== PPA1 (inorganic diphosphatase) in Sus scrofa ==

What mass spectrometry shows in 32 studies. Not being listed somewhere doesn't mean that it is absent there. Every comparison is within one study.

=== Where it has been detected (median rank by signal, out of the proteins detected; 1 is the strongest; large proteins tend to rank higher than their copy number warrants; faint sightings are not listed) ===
  oocytes [rank 80 of 1700 (1 study)]
  stomach fundus [rank 150 of 2400 (1 study)]
  pancreas [rank 300 of 6500 (2 studies, 280 to 320)]
  pancreatic ductal organoids [rank 370 of 8300 (1 study)]
  endometrium [rank 300 of 5100 (1 study)]
  cerebral cortex [rank 300 of 4600 (1 study)]
  stomach pylorus [rank 250 of 3000 (1 study)]
  jejunum [rank 290 of 3500 (1 study)]
  jejunum (Sus scrofa domesticus with Porcine epidemic diarrhea virus) [rank 230 of 1300 (1 study)]
  distal colon [rank 390 of 3200 (1 study)]
  jejunum [rank 250 of 1300 (1 study)]
  liver [rank 420 of 3700 (2 studies, 380 to 470)]
  caudate nucleus [rank 510 of 5100 (1 study)]
  cecum [rank 460 of 3500 (1 study)]
  ileum [rank 480 of 3300 (1 study)]
  duodenum [rank 510 of 3500 (1 study)]
  anterior pituitary cells [rank 750 of 6400 (1 study)]
  pituitary gland [rank 760 of 6400 (1 study)]
  peripheral blood mononuclear cells [rank 520 of 2800 (1 study)]
  left ventricle [rank 690 of 5000 (1 study)]
  lung lower lobe [rank 580 of 3200 (1 study)]
  lung upper lobe [rank 560 of 2900 (1 study)]
  proximal colon [rank 650 of 3500 (1 study)]
  right ventricle [rank 790 of 5000 (1 study)]
  articular cartilage [rank 260 of 520 (1 study)]
  left atrium [rank 840 of 5200 (1 study)]
  right atrium [rank 830 of 5200 (1 study)]
  fermented sausage (Sus scrofa with Lactococcus lactis) [rank 560 of 1900 (1 study)]
  lung [rank 880 of 4600 (1 study)]
  granulosa cells [rank 790 of 3700 (2 studies, 660 to 920)]
  skeletal muscle [rank 770 of 3000 (1 study)]
  airway leukocytes [rank 690 of 2400 (1 study)]
  lung [rank 950 of 4200 (2 studies, 900 to 990)]
  breast [rank 700 of 2200 (1 study)]
  vocal fold [rank 650 of 1600 (1 study)]
  longissimus dorsi muscle [rank 1200 of 5100 (1 study)]
  IPEC-J2 cells (Sus scrofa with Salmonella enterica) [rank 760 of 2100 (1 study)]
  heart left ventricle [rank 880 of 2400 (2 studies, 720 to 1000)]
  IPEC-J2 cells [rank 850 of 2000 (1 study)]
  kidney [rank 1400 of 3300 (1 study)]

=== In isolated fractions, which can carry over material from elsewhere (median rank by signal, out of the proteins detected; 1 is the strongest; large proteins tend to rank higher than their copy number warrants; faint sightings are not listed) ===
  seminal plasma, extracellular vesicles [rank 240 of 1700 (2 studies, 220 to 250)]

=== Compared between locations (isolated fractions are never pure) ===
  gastrointestinal mucus of adult pig; jejunum vs proximal colon: 1.4× higher (n=3)